## Sus scrofa UNC119, Protein unc-119 homolog A isoform a

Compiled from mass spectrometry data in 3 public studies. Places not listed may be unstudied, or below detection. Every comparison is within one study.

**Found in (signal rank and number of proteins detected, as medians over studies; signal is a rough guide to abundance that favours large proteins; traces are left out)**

• peripheral blood mononuclear cells [no. 1200 of 2800 (1 study)]
• lung [no. 2000 of 6100 (1 study)]
• cecum [no. 2200 of 3500 (1 study)]